Title: Metabolites identified in blood plasma of Sprague-Dawley rats on a control diet

Blood plasma was collected from Sprague-Dawley rats housed under a normal light-dark cycle and fed a control diet, sampled on day 60. Small molecules were separated by reverse-phase liquid chromatography and fragmented in positive ion mode. Compounds were named by matching their fragment spectra against reference libraries, so only a small subset of the plasma metabolome is covered.

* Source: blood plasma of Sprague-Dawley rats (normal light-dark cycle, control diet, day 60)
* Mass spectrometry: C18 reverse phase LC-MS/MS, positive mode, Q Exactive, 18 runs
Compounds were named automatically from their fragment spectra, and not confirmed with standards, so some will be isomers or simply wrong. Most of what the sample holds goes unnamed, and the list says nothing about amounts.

metabolite	runs_seen_in
Kynurenine	17/18
Methionine	17/18
Pantothenic acid	17/18
Arginine	16/18
Cholic acid	7/18
5'-Methylthioadenosine	5/18
Anserine	5/18
CAR 2:0	5/18
Histidine	4/18
Citrulline	3/18

Most identifications are amino acids and their derivatives. They include kynurenine from tryptophan breakdown, arginine and citrulline from the urea and nitric oxide cycles, methionine with 5'-methylthioadenosine from the methionine salvage pathway, and histidine with anserine, a histidine-containing dipeptide abundant in rodent muscle. The rest are acetylcarnitine (CAR 2:0), pantothenic acid (vitamin B5) and the primary bile acid cholic acid.